# PP_2059 (UPF0337 protein PP_2059), Pseudomonas putida

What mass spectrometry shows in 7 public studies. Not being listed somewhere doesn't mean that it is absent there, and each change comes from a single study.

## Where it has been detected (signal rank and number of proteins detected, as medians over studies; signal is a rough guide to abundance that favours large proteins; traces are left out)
cultured cells  rank 860 of 1800 (5 studies, 620 to 1500)

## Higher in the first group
Pseudomonas putida KT2440 strain HGL0640 cultured in M9 glucose medium | isoprenol vs no isoprenol | 10-fold (n=3)
Pseudomonas putida KT2440 engineered strain 2595 | 24 h vs 8 h in deepwell plates | 4-fold (n=3)
Pseudomonas putida KT2440 engineered strain 2595 | 48 h vs 8 h in deepwell plates | 4-fold (n=3)
Pseudomonas putida KT2440 engineered strain 2595 | 24 h vs 8 h in tubes | 1.6-fold (n=3)
Pseudomonas putida KT2440 engineered strain 2595 | 48 h vs 8 h in tubes | 3.6-fold (n=3)
Pseudomonas putida KT2440 CRISPRi strains engineered for isoprenol production | CRISPRi PP_0368+PP_0751+PP_4189 vs control strain | 1.9-fold (n=3)
Pseudomonas putida KT2440 cells in early exponential growth | 0.2 mM NaF vs no NaF in crcB deletion | 2.6-fold (n=3)

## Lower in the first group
Pseudomonas putida KT2440 isoprenol-producing CRISPRi strains | CRISPRi of PP_0812, PP_0815 vs control strain | 1.7-fold (n=3)
Pseudomonas putida KT2440 isoprenol-producing CRISPRi strains | CRISPRi of PP_0812, PP_1769 vs control strain | 2-fold (n=3)
Pseudomonas putida KT2440 isoprenol-producing CRISPRi strains | CRISPRi of PP_0812, PP_4189 vs control strain | 2.2-fold (n=3)
Pseudomonas putida KT2440 isoprenol-producing CRISPRi strains | CRISPRi of PP_0813, PP_0814, PP_1769 vs control strain | 2.9-fold (n=3); this study has 2 more such comparisons
Pseudomonas putida KT2440 CRISPRi strains engineered for isoprenol production | CRISPRi PP_0368+PP_0437 vs control strain | 2.2-fold (n=3)
Pseudomonas putida KT2440 CRISPRi strains engineered for isoprenol production | CRISPRi PP_0368+PP_0528+PP_0812 vs control strain | 2.8-fold (n=3)
Pseudomonas putida KT2440 CRISPRi strains engineered for isoprenol production | CRISPRi PP_0368+PP_0751+PP_0812+PP_0815 vs control strain | 2.6-fold (n=3)
Pseudomonas putida KT2440 CRISPRi strains engineered for isoprenol production | CRISPRi PP_0368+PP_0751+PP_0812 vs control strain | 1.9-fold (n=3); this study has 11 more such comparisons